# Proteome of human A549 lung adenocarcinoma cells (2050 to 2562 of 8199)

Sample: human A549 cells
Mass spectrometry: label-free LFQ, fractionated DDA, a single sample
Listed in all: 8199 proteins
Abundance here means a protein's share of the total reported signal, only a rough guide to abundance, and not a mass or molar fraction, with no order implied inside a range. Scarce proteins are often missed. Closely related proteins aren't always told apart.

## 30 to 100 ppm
Gene	Protein name
A8KAL2	Golgin subfamily A member 5
AAAS	Aladin
AARSD1	Alanyl-tRNA editing protein Aarsd1
AATF	Protein AATF
ABCC4	ATP-binding cassette sub-family C member 4
ABCF3	ATP-binding cassette sub-family F member 3
ABHD12	Lysophosphatidylserine lipase ABHD12
ACAA1	3-ketoacyl-CoA thiolase, peroxisomal
ACSF2	Medium-chain acyl-CoA ligase ACSF2, mitochondrial
ACTR1B	Beta-centractin
ADA	Adenosine deaminase
ADD1	Alpha-adducin
ADISSP	Adipose-secreted signaling protein
ADPGK	ADP-dependent glucokinase
AFAP1L2	Actin filament-associated protein 1-like 2
AFDN	Afadin
AGL	Glycogen debranching enzyme
AGO2	Protein argonaute-2
ALDH1A3	Retinaldehyde dehydrogenase 3
ALDH6A1	Methylmalonate-semialdehyde/malonate-semialdehyde dehydrogenase [acylating], mitochondrial
ANAPC1	Anaphase-promoting complex subunit 1
ANAPC7	Anaphase-promoting complex subunit 7
ANKLE2	Ankyrin repeat and LEM domain-containing protein 2
ANXA13	Annexin
ANXA8L1	Annexin A8-like protein 1
AP3M1	AP-3 complex subunit mu-1
AP3S1	AP-3 complex subunit sigma-1
ARF6	ADP-ribosylation factor 6
ARFGEF1	Brefeldin A-inhibited guanine nucleotide-exchange protein 1
ARFGEF2	Brefeldin A-inhibited guanine nucleotide-exchange protein 2
ARFIP1	Arfaptin-1
ARHGAP17	Rho GTPase-activating protein 17
ARHGAP5	Rho GTPase-activating protein 5
ARHGEF10	Rho guanine nucleotide exchange factor 10
ARHGEF2	Rho guanine nucleotide exchange factor 2
ARIH1	E3 ubiquitin-protein ligase ARIH1
ARL1	ADP-ribosylation factor-like protein 1
ARL6IP5	PRA1 family protein 3
ARMT1	Damage-control phosphatase ARMT1
ARPC5L	Actin-related protein 2/3 complex subunit 5-like protein
ARSL	Arylsulfatase L
ATAD1	Outer mitochondrial transmembrane helix translocase
ATL2	Atlastin-2
ATP5MK	ATP synthase F(0) complex subunit k, mitochondrial
ATP6V1G1	V-type proton ATPase subunit G 1
ATXN2	Ataxin 2
AUP1	Lipid droplet-regulating VLDL assembly factor AUP1
B3KT21	BH3-interacting domain death agonist
BCAS2	Pre-mRNA-splicing factor SPF27
BPNT2	Golgi-resident adenosine 3',5'-bisphosphate 3'-phosphatase
BRK1	Protein BRICK1
BROX	BRO1 domain-containing protein BROX
C1QBP	Complement component 1 Q subcomponent-binding protein, mitochondrial
C6orf11	WD repeat-containing protein 46
CACNA2D1	Voltage-dependent calcium channel subunit alpha-2/delta-1
CADM1	Cell adhesion molecule 1
CASK	Peripheral plasma membrane protein CASK
CAV2	Caveolin-2
CCDC22	Coiled-coil domain-containing protein 22
CCDC25	Coiled-coil domain-containing protein 25
CCDC88A	Girdin
CCP110	Centriolar coiled-coil protein of 110 kDa
CCS	Copper chaperone for superoxide dismutase
CD2BP2	CD2 antigen cytoplasmic tail-binding protein 2
CD63	CD63 antigen
CD9	CD9 antigen
CD99	CD99 antigen
CDC73	Parafibromin
CDH2	Cadherin-2
CDK2	Cyclin-dependent kinase 2
CDK5RAP3	CDK5 regulatory subunit-associated protein 3
CENPF	Centromere protein F
CERS2	Ceramide synthase 2
CHAMP1	Chromosome alignment-maintaining phosphoprotein 1
CHD1	Chromodomain-helicase-DNA-binding protein 1
CHD1L	Chromodomain-helicase-DNA-binding protein 1-like
CHD3	Chromodomain-helicase-DNA-binding protein 3
CHMP2A	Charged multivesicular body protein 2a
CIAO2B	Cytosolic iron-sulfur assembly component 2B
CIP2A	Protein CIP2A
CIRBP	Cold-inducible RNA-binding protein
CISD1	CDGSH iron-sulfur domain-containing protein 1
CIT	Citron Rho-interacting kinase
CLASP2	CLIP-associating protein 1
CLNS1A	Methylosome subunit pICln
CLPB	Mitochondrial disaggregase
COASY	Bifunctional coenzyme A synthase
COL7A1	Collagen alpha-1(VII) chain
COPS5	COP9 signalosome complex subunit 5
COPS6	COP9 signalosome complex subunit 6
COPS8	COP9 signalosome complex subunit 8
COQ8B	Atypical kinase COQ8B, mitochondrial
CORO7	Coronin-7
COX6A1	Cytochrome c oxidase subunit 6A1, mitochondrial
COX7A2L	Cytochrome c oxidase subunit 7A2-like, mitochondrial
CRAT	Carnitine O-acetyltransferase
CRNKL1	Crooked neck-like protein 1
CRTAP	Cartilage-associated protein
CTCF	Transcriptional repressor CTCF
CTR9	RNA polymerase-associated protein CTR9 homolog
CUL4A	Cullin-4A
CYB5R1	NADH-cytochrome b5 reductase 1
CYP2S1	Cytochrome P450 2S1
CYP51A1	Lanosterol 14-alpha demethylase
CZIB	CXXC motif containing zinc binding protein
D7RF68	non-specific serine/threonine protein kinase
DAP	Death-associated protein 1
DCAF13	DDB1- and CUL4-associated factor 13
DCTN3	Dynactin subunit 3
DCTN4	Dynactin subunit 4
DDAH1	N(G),N(G)-dimethylarginine dimethylaminohydrolase 1
DDAH2	Putative hydrolase DDAH2
DDX20	Probable ATP-dependent RNA helicase DDX20
DDX41	Probable ATP-dependent RNA helicase DDX41
DDX50	ATP-dependent RNA helicase DDX50
DENND4C	DENN domain-containing protein 4C
DHRS7	Dehydrogenase/reductase SDR family member 7
DHX37	Probable ATP-dependent RNA helicase DHX37
DHX38	Pre-mRNA-splicing factor ATP-dependent RNA helicase PRP16
DHX8	ATP-dependent RNA helicase DHX8
DIAPH2	Protein diaphanous homolog 2
DIS3L2	DIS3-like exonuclease 2
DLG1	Disks large homolog 1
DNAAF10	Dynein axonemal assembly factor 10
DNPH1	5-hydroxymethyl-dUMP N-hydrolase
DPM1	Dolichol-phosphate mannosyltransferase subunit 1
DPY19L1	Protein C-mannosyl-transferase DPY19L1
DPY30	Protein dpy-30 homolog
DPYSL5	Dihydropyrimidinase-related protein 5
DRG2	Developmentally-regulated GTP-binding protein 2
DUSP23	Dual specificity protein phosphatase 23
DUSP3	Dual specificity protein phosphatase 3
EARS2	Nondiscriminating glutamyl-tRNA synthetase EARS2, mitochondrial
ECE1	Endothelin-converting enzyme 1
EHBP1L1	EH domain-binding protein 1-like protein 1
EIF2B1	Translation initiation factor eIF2B subunit alpha
EIF2B3	Translation initiation factor eIF2B subunit gamma
EIF2B4	Translation initiation factor eIF2B subunit delta
EIF4A2	Eukaryotic initiation factor 4A-II
EMC2	ER membrane protein complex subunit 2
EMC8	ER membrane protein complex subunit 8
EMG1	Ribosomal RNA small subunit methyltransferase NEP1
EML1	Echinoderm microtubule-associated protein-like 1
ENO3	Beta-enolase
EPDR1	Mammalian ependymin-related protein 1
EPS15	Epidermal growth factor receptor substrate 15
ERAP1	Endoplasmic reticulum aminopeptidase 1
ERBIN	Erbin
ERGIC3	Endoplasmic reticulum-Golgi intermediate compartment protein 3
EXOC5	Exocyst complex component 5
EXOSC3	Exosome complex component RRP40
EXOSC4	Exosome complex component RRP41
EXOSC6	Exosome complex component MTR3
EXOSC9	Exosome complex component RRP45
FAF1	FAS-associated factor 1
FAH	Fumarylacetoacetase
FAHD1	Oxaloacetate tautomerase FAHD1, mitochondrial
FAHD2A	Oxaloacetate tautomerase FAHD2A, mitochondrial
FAM136A	Protein FAM136A
FAM3C	Protein FAM3C
FAM91A1	Protein FAM91A1
FBLL1	RNA 2'-O-methyltransferase FBLL1
FHOD1	FH1/FH2 domain-containing protein 1
FKBP15	FK506-binding protein 15
FLYWCH2	FLYWCH family member 2
FMR1	Fragile X messenger ribonucleoprotein 1
FN3KRP	Ketosamine-3-kinase
FNTA	Protein farnesyltransferase/geranylgeranyltransferase type-1 subunit alpha
FTH1	Ferritin heavy chain
GALM	Galactose mutarotase
GALNT1	Polypeptide N-acetylgalactosaminyltransferase 1
GALNT7	N-acetylgalactosaminyltransferase 7
GAR1	H/ACA ribonucleoprotein complex subunit 1
GATAD2B	Transcriptional repressor p66-beta
GBA1	Lysosomal acid glucosylceramidase
GCC2	GRIP and coiled-coil domain-containing protein 2
GEMIN4	Gem (Nuclear organelle) associated protein 4
GIT1	ARF GTPase-activating protein GIT1
GLRX5	Glutaredoxin-related protein 5, mitochondrial
GMFB	Glia maturation factor beta
GMPPA	Mannose-1-phosphate guanylyltransferase regulatory subunit alpha
GMPPB	Mannose-1-phosphate guanylyltransferase catalytic subunit beta
GNA11	Guanine nucleotide-binding protein subunit alpha-11
GNAI3	Guanine nucleotide-binding protein G(i) subunit alpha-3
GNL1	Guanine nucleotide-binding protein-like 1
GNL2	Nucleolar GTP-binding protein 2
GNPDA1	Glucosamine-6-phosphate deaminase 1
GNPNAT1	Glucosamine 6-phosphate N-acetyltransferase
GOLIM4	Golgi integral membrane protein 4
GPKOW	G-patch domain and KOW motifs-containing protein
GTF2F1	General transcription factor IIF subunit 1
GTF3C4	General transcription factor 3C polypeptide 4
GYG1	Glycogenin-1
H2AX/H2AC1	Histone H2AX
HAGH	Hydroxyacylglutathione hydrolase, mitochondrial
HDGFL2	Hepatoma-derived growth factor-related protein 2
HDHD5	Haloacid dehalogenase-like hydrolase domain-containing 5
HEBP2	Heme-binding protein 2
HELLS	Lymphoid-specific helicase
HOOK3	Protein Hook homolog 3
HSPA14	Heat shock 70 kDa protein 14
IGF1R	Insulin-like growth factor 1 receptor
ILKAP	Integrin-linked kinase-associated serine/threonine phosphatase 2C
ILVBL	2-hydroxyacyl-CoA lyase 2
IMPDH1	Inosine-5'-monophosphate dehydrogenase 1
INPP4B	Inositol polyphosphate 4-phosphatase type II
INTS1	Integrator complex subunit 1
INTS13	Integrator complex subunit 13
INTS3	Integrator complex subunit 3
IPO11	Importin-11
IQGAP3	Ras GTPase-activating-like protein IQGAP3
IRF2BP1	Interferon regulatory factor 2-binding protein 1
IRGQ	Immunity-related GTPase family Q protein
ISOC1	Isochorismatase domain-containing protein 1
IST1	IST1 homolog
JMJD6	Bifunctional arginine demethylase and lysyl-hydroxylase JMJD6
KIAA0415	KIAA0415 gene product
KIF13B	Kinesin-like protein KIF13B
KIF21A	Kinesin-like protein KIF21A
KIF23	Kinesin-like protein KIF23
KIFBP	KIF-binding protein
KLC2	Kinesin light chain 2
KNOP1	Lysine-rich nucleolar protein 1
KNTC1	Kinetochore-associated protein 1
KPNA3	Importin subunit alpha-4
KRR1	KRR1 small subunit processome component homolog
LACTB	Serine beta-lactamase-like protein LACTB, mitochondrial
LAMC1	Laminin subunit gamma-1
LAMTOR1	Ragulator complex protein LAMTOR1
LARP4	La-related protein 4
LARP4B	La-related protein 4B
LARP7	La-related protein 7
LGALS3BP	Galectin-3-binding protein
LIMD1	LIM domain-containing protein 1
LIMS1	LIM and senescent cell antigen-like-containing domain protein 1
LPCAT1	Lysophosphatidylcholine acyltransferase 1
LRRC16A	LRRC16A protein
LRRC40	Leucine-rich repeat-containing protein 40
LRRFIP2	Leucine-rich repeat flightless-interacting protein 2
LSG1	Large subunit GTPase 1 homolog
LSS	Lanosterol synthase
LUC7L	Putative RNA-binding protein Luc7-like 1
LYAR	Cell growth-regulating nucleolar protein
LYPLA2	Acyl-protein thioesterase 2
MAD1L1	Mitotic spindle assembly checkpoint protein MAD1
MAGT1	Dolichyl-diphosphooligosaccharide--protein glycosyltransferase subunit MAGT1
MAP1S	Microtubule-associated protein 1S
MAP2K1	Dual specificity mitogen-activated protein kinase kinase 1
MAPK1IP1L	MAPK-interacting and spindle-stabilizing protein-like
MARCKSL1	MARCKS-related protein
MDC1	Mediator of DNA damage checkpoint protein 1
MELTF	Melanotransferrin
METTL1	tRNA (guanine-N(7)-)-methyltransferase
METTL13	eEF1A lysine and N-terminal methyltransferase
METTL3	N(6)-adenosine-methyltransferase catalytic subunit METTL3
MFF	Mitochondrial fission factor
MIA2	Melanoma inhibitory activity protein 2
MIPEP	Mitochondrial intermediate peptidase
MMUT	Methylmalonyl-CoA mutase, mitochondrial
MON2	Protein MON2 homolog
MORF4L1	Mortality factor 4-like protein 1
MPI	Mannose-6-phosphate isomerase
MRI1	Methylthioribose-1-phosphate isomerase
MRPL15	Large ribosomal subunit protein uL15m
MRPL17	Large ribosomal subunit protein bL17m
MRPL19	Large ribosomal subunit protein bL19m
MRPL24	Large ribosomal subunit protein uL24m
MRPL4	Large ribosomal subunit protein uL4m
MRPL42	Large ribosomal subunit protein mL42
MRPL44	Large ribosomal subunit protein mL44
MRPL46	Large ribosomal subunit protein mL46
MRPL47	Large ribosomal subunit protein uL29m
MRPL50	Large ribosomal subunit protein mL50
MRPL53	Large ribosomal subunit protein mL53
MRPS18B	Small ribosomal subunit protein mS40
MRPS2	Small ribosomal subunit protein uS2m
MRPS25	Small ribosomal subunit protein mS25
MRPS31	Small ribosomal subunit protein mS31
MRPS35	Small ribosomal subunit protein mS35
MRRF	Ribosome-recycling factor, mitochondrial
MT-CO1	Cytochrome c oxidase subunit 1
MT-CYB	Cytochrome b
MYADM	Myeloid-associated differentiation marker
MYO15B	Myosin XVB
MYO5A	Unconventional myosin-Va
MYO5C	Unconventional myosin-Vc
NBN	Nibrin
NCOA5	Nuclear receptor coactivator 5
NCSTN	Nicastrin
NDRG3	Protein NDRG3
NDUFA2	NADH dehydrogenase [ubiquinone] 1 alpha subcomplex subunit 2
NDUFA7	NADH dehydrogenase [ubiquinone] 1 alpha subcomplex subunit 7
NDUFAF2	NADH dehydrogenase [ubiquinone] 1 alpha subcomplex assembly factor 2
NDUFB4	NADH dehydrogenase [ubiquinone] 1 beta subcomplex subunit 4
NDUFS4	NADH dehydrogenase [ubiquinone] iron-sulfur protein 4, mitochondrial
NDUFS5	NADH dehydrogenase [ubiquinone] iron-sulfur protein 5
NDUFS6	NADH dehydrogenase [ubiquinone] iron-sulfur protein 6, mitochondrial
NDUFS7	NADH dehydrogenase [ubiquinone] iron-sulfur protein 7, mitochondrial
NECTIN2	Nectin-2
NELFA	Negative elongation factor A
NEMF	Ribosome quality control complex subunit NEMF
NFKB2	Nuclear factor NF-kappa-B p100 subunit
NFS1	Cysteine desulfurase
NHLRC2	NHL repeat-containing protein 2
NHP2	H/ACA ribonucleoprotein complex subunit 2
NIF3L1	NIF3-like protein 1
NIP7	60S ribosome subunit biogenesis protein NIP7 homolog
NLE1	Notchless protein homolog 1
NOB1	RNA-binding protein NOB1
NOC4L	Nucleolar complex protein 4 homolog
NOL3	Nucleolar protein 3
NPM3	Nucleoplasmin-3
NQO2	Ribosyldihydronicotinamide dehydrogenase [quinone]
NUDCD3	NudC domain-containing protein 3
NUDT1	Oxidized purine nucleoside triphosphate hydrolase
NUFIP2	FMR1-interacting protein NUFIP2
NUP37	Nucleoporin Nup37
NXF1	Nuclear RNA export factor 1
OGFR	OGFR protein
ORM1	Alpha-1-acid glycoprotein 1
OVCA2	Esterase OVCA2
P3H1	Prolyl 3-hydroxylase 1
PACS1	Phosphofurin acidic cluster sorting protein 1
PACSIN3	Protein kinase C and casein kinase substrate in neurons protein 3
PAF1	RNA polymerase II-associated factor 1 homolog
PALS2	Protein PALS2
PAPOLA	Poly(A) polymerase alpha
PATL1	Protein PAT1 homolog 1
PCYT1A	Choline-phosphate cytidylyltransferase A
PDCD4	Programmed cell death protein 4
PDE12	2',5'-phosphodiesterase 12
PDHX	Pyruvate dehydrogenase protein X component, mitochondrial
PFDN4	Prefoldin subunit 4
PFDN5	Prefoldin subunit 5
PGM2L1	Glucose 1,6-bisphosphate synthase
PHF3	PHD finger protein 3
PIGT	GPI-anchor transamidase component PIGT
PIH1D1	PIH1 domain-containing protein 1
PIP4K2C	Phosphatidylinositol 5-phosphate 4-kinase type-2 gamma
PKN2	Serine/threonine-protein kinase N2
PLCB3	1-phosphatidylinositol 4,5-bisphosphate phosphodiesterase beta-3
PLCG1	Phosphoinositide phospholipase C
PLD3	5'-3' exonuclease PLD3
PNPLA6	Patatin-like phospholipase domain-containing protein 6
POLA1	DNA polymerase alpha catalytic subunit
POLD2	DNA polymerase delta subunit 2
POLDIP3	Polymerase delta-interacting protein 3
POLR1C	DNA-directed RNA polymerases I and III subunit RPAC1
POLR1E	DNA-directed RNA polymerase I subunit RPA49
POLR2E	DNA-directed RNA polymerases I, II, and III subunit RPABC1
POLR2H	DNA-directed RNA polymerases I, II, and III subunit RPABC3
POLRMT	DNA-directed RNA polymerase, mitochondrial
POTEE	POTE ankyrin domain family member E
PPFIA1	Liprin-alpha-1
PPIF	Peptidyl-prolyl cis-trans isomerase F, mitochondrial
PPM1A	Protein phosphatase 1A
PPP1CC	Serine/threonine-protein phosphatase PP1-gamma catalytic subunit
PPP1R8	Nuclear inhibitor of protein phosphatase 1
PPP4C	Serine/threonine-protein phosphatase 4 catalytic subunit
PPP4R2	Serine/threonine-protein phosphatase 4 regulatory subunit 2
PPP4R3A	Serine/threonine-protein phosphatase 4 regulatory subunit 3A
PPT1	Palmitoyl-protein thioesterase 1
PPWD1	Peptidylprolyl isomerase domain and WD repeat-containing protein 1
PQBP1	Polyglutamine-binding protein 1
PREB	Guanine nucleotide-exchange factor SEC12
PRKACB	cAMP-dependent protein kinase catalytic subunit beta
PRNP	Major prion protein
PRP4K	Serine/threonine-protein kinase PRP4 homolog
PRRC2A	Protein PRRC2A
PSME3IP1	PSME3-interacting protein
PTGES	Prostaglandin E synthase
PTGFRN	Prostaglandin F2 receptor negative regulator
PWP2	Periodic tryptophan protein 2 homolog
Q86U75	
Q96DP0	cDNA FLJ31479 fis, clone NT2NE2001634, moderately similar to NADH-UBIQUINONE OXIDOREDUCTASE 9 KD SUBUNIT
QKI	KH domain-containing RNA-binding protein QKI
RAB8A	Ras-related protein Rab-8A
RABGAP1	Rab GTPase-activating protein 1
RABGGTA	Geranylgeranyl transferase type-2 subunit alpha
RALB	Ras-related protein Ral-B
RBM17	Splicing factor 45
RBM42	RNA-binding protein 42
RBMS2	RNA-binding motif, single-stranded-interacting protein 2
RDH11	Retinol dehydrogenase 11
RDH14	Retinol dehydrogenase 14
RER1	Protein RER1
REXO2	Oligoribonuclease, mitochondrial
RFC3	Replication factor C subunit 3
RHEB	GTP-binding protein Rheb
RHOT2	Mitochondrial Rho GTPase 2
RHPN2	Rhophilin-2
RICTOR	Rapamycin-insensitive companion of mTOR
RING1	E3 ubiquitin-protein ligase RING1
ROCK1	Rho-associated protein kinase 1
RPA3	Replication protein A 14 kDa subunit
RPL7L1	Ribosomal protein uL30-like
RPRD1B	Regulation of nuclear pre-mRNA domain-containing protein 1B
RPRD2	Regulation of nuclear pre-mRNA domain-containing protein 2
RRAS	Ras-related protein R-Ras
RRP7A	Ribosomal RNA-processing protein 7 homolog A
RRP9	U3 small nucleolar RNA-interacting protein 2
S100P	Protein S100-P
SACM1L	Phosphatidylinositol-3-phosphatase SAC1
SAFB2	Scaffold attachment factor B2
SCAMP2	Secretory carrier-associated membrane protein 2
SCCPDH	Saccharopine dehydrogenase-like oxidoreductase
SCYL1	N-terminal kinase-like protein
SCYL2	SCY1-like protein 2
SDCBP	Syntenin-1
SEC24B	Protein transport protein Sec24B
SEL1L	Protein sel-1 homolog 1
SEPHS1	Selenide, water dikinase 1
SETD3	Actin-histidine N-methyltransferase
SGPL1	Sphingosine-1-phosphate lyase 1
SH3GLB1	Endophilin-B1
SH3PXD2B	SH3 and PX domain-containing protein 2B
SHC1	SHC-transforming protein 1
SKIV2L	Superkiller complex protein 2
SLC16A3	Monocarboxylate transporter 4
SLC25A26	Mitochondrial S-adenosylmethionine carrier protein
SLC4A2	Anion exchange protein 2
SMAD2	Mothers against decapentaplegic homolog 2
SMAP	Small acidic protein
SMARCA1	SWI/SNF-related matrix-associated actin-dependent regulator of chromatin subfamily A member 1
SMARCD2	SWI/SNF-related matrix-associated actin-dependent regulator of chromatin subfamily D member 2
SMNDC1	Survival of motor neuron-related-splicing factor 30
SMYD5	Protein-lysine N-trimethyltransferase SMYD5
SNAP23	Synaptosomal-associated protein 23
SNRPE	Small nuclear ribonucleoprotein E
SNX27	Sorting nexin-27
SORBS3	Vinexin
SPATS2L	SPATS2-like protein
SRPK1	SRSF protein kinase 1
SRPRA	Signal recognition particle receptor subunit alpha
SRRM1	Serine/arginine repetitive matrix protein 1
STAG2	Cohesin subunit SA-2
STAMBP	STAM-binding protein
STAT2	Signal transducer and activator of transcription 2
STK26	Serine/threonine-protein kinase 26
STRBP	Spermatid perinuclear RNA-binding protein
STRN3	Striatin-3
STX4	Syntaxin-4
SUGP2	SURP and G-patch domain-containing protein 2
SULT2B1	Sulfotransferase 2B1
SUN1	SUN domain-containing protein 1
SUN2	SUN domain-containing protein 2
SUPV3L1	ATP-dependent RNA helicase SUPV3L1, mitochondrial
SYNGR2	Synaptogyrin-2
SYNJ2BP	Synaptojanin-2-binding protein
SYNPO	SYNPO protein
TACC1	Transforming acidic coiled-coil-containing protein 1
TACO1	Translational activator of cytochrome c oxidase 1
TARS2	Threonine--tRNA ligase, mitochondrial
TATDN1	Deoxyribonuclease TATDN1
TBC1D15	TBC1 domain family member 15
TBC1D5	TBC1 domain family member 5
TBC1D9B	TBC1 domain family member 9B
TBK1	Serine/threonine-protein kinase TBK1
TERF2IP	Telomeric repeat-binding factor 2-interacting protein 1
THOC5	THO complex subunit 5
THOC6	THO complex subunit 6
TIA1	Cytotoxic granule associated RNA binding protein TIA1
TIGAR	Fructose-2,6-bisphosphatase TIGAR
TIMM9	Mitochondrial import inner membrane translocase subunit Tim9
TLN2	Talin-2
TMEM97	Sigma intracellular receptor 2
TMTC3	Protein O-mannosyl-transferase TMTC3
TPX2	Targeting protein for Xklp2
TRIO	Triple functional domain protein
TRIP10	Cdc42-interacting protein 4
TRIP11	Thyroid receptor-interacting protein 11
TSG101	Tumor susceptibility gene 101 protein
TUBGCP2	Gamma-tubulin complex component 2
UBE2L3	Ubiquitin-conjugating enzyme E2 L3
UBE3C	Ubiquitin-protein ligase E3C
UBFD1	Ubiquitin domain-containing protein UBFD1
UBL5	Ubiquitin-like protein 5
UBXN4	UBX domain-containing protein 4
UFC1	Ubiquitin-fold modifier-conjugating enzyme 1
UHRF1	E3 ubiquitin-protein ligase UHRF1
UQCR10	Cytochrome b-c1 complex subunit 9
URB1	Nucleolar pre-ribosomal-associated protein 1
USP47	Ubiquitin carboxyl-terminal hydrolase 47
USP8	Ubiquitin carboxyl-terminal hydrolase 8
UTP18	U3 small nucleolar RNA-associated protein 18 homolog
UTP4	U3 small nucleolar RNA-associated protein 4 homolog
VCPIP1	Deubiquitinating protein VCPIP1
VPS4A	Vacuolar protein sorting-associated protein 4A
VRK1	Serine/threonine-protein kinase VRK1
VTA1	Vacuolar protein sorting-associated protein VTA1 homolog
VWA8	von Willebrand factor A domain-containing protein 8
WBP2	WW domain binding protein 2
WDR33	pre-mRNA 3' end processing protein WDR33
WDR44	WD repeat-containing protein 44
WDR55	WD repeat-containing protein 55
WDR74	WD repeat-containing protein 74
WDR75	WD repeat-containing protein 75
XAB2	Pre-mRNA-splicing factor SYF1
XPC	DNA repair protein complementing XP-C cells
YARS2	Tyrosine--tRNA ligase, mitochondrial
YES1	Tyrosine-protein kinase Yes
YME1L1	ATP-dependent zinc metalloprotease YME1L1
YTHDF2	YTH domain-containing family protein 2
YY1	Transcriptional repressor protein YY1
ZC3H14	Zinc finger CCCH domain-containing protein 14
ZC3H4	Zinc finger CCCH domain-containing protein 4
ZNF185	Zinc finger protein 185
ZNF512	Zinc finger protein 512
ZNF557	Zinc finger protein 557
ZNF598	E3 ubiquitin-protein ligase ZNF598
ZNRD2	Protein ZNRD2
ZPR1	Zinc finger protein ZPR1
ZW10	Centromere/kinetochore protein zw10 homolog